AKR1C1 inhibitor 3-bromo-5-phenylsalicylic acid (10 µM) versus vehicle for 4 days in human SGBS adipocytes

3-Bromo-5-phenylsalicylic acid is a selective inhibitor of AKR1C1, an aldo-keto reductase that reduces progesterone and other steroids to less active forms. Adipocytes express several AKR1C enzymes. Differentiated human SGBS adipocytes were treated with 10 µM of the inhibitor or DMSO vehicle for 4 days.

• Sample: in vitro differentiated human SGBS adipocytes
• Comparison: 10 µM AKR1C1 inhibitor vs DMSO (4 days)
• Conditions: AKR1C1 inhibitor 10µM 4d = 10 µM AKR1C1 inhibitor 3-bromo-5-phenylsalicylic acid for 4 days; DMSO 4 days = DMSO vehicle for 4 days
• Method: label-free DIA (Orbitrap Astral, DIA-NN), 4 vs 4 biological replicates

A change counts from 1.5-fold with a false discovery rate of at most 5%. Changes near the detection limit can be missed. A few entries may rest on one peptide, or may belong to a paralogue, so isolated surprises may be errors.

Of 8299 proteins compared, 11 were higher and 7 lower in “AKR1C1 inhibitor 10µM 4d” than in “DMSO 4 days”.

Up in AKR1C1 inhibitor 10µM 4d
Phosphoenolpyruvate carboxykinase, cytosolic [GTP] (PCK1) [P35558]: 3.4-fold, 4/4 agree; Neurexophilin-4 (NXPH4) [O95158]: 2.3-fold, 4/4 agree; Ras-related protein Rab-19 (RAB19) [A4D1S5]: 2.3-fold, 4/4 agree; 2'-5'-oligoadenylate synthase 1 (OAS1) [P00973]: 2.2-fold, 4/4 agree; E3 ubiquitin ligase TRAF3IP2 (TRAF3IP2) [O43734]: 2.2-fold, 4/4 agree; Hydroxycarboxylic acid receptor 3 (HCAR3) [P49019]: 2.2-fold, 4/4 agree; Fatty acyl-CoA reductase 2 (FAR2) [Q96K12]: 2-fold, 4/4 agree; Adiponectin (ADIPOQ) [Q15848]: 1.8-fold, 4/4 agree; Phospholipase A and acyltransferase 3 (PLAAT3) [P53816]: 1.7-fold, 4/4 agree; Retrotransposon-derived protein PEG10 (PEG10) [Q86TG7]: 1.6-fold, 4/4 agree; Protein TANC2 (TANC2) [Q9HCD6]: 1.5-fold, 4/4 agree.

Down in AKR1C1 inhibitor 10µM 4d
Intraflagellar transport protein 25 homolog (IFT25) [Q9Y547]: 2.1-fold, 4/4 agree; Epidermal growth factor receptor kinase substrate 8-like protein 2 (EPS8L2) [Q9H6S3]: 1.6-fold, 4/4 agree; ATP-binding cassette sub-family A member 6 (ABCA6) [Q8N139]: 1.6-fold, 4/4 agree; Contactin-associated protein 1 (CNTNAP1) [P78357]: 1.6-fold, 4/4 agree; Complement C1s subcomponent (C1S) [P09871]: 1.6-fold, 4/4 agree; SH3 and PX domain-containing protein 2B (SH3PXD2B) [A1X283]: 1.5-fold, 4/4 agree; Collagen alpha-1(III) chain (COL3A1) [P02461]: 1.5-fold, 4/4 agree.

The proteins that rise include PCK1, RAB19, FAR2 and adiponectin, several of which are known PPARγ-responsive adipocyte proteins. The changes are modest, and the inhibitor may also act on closely related AKR1C isoforms.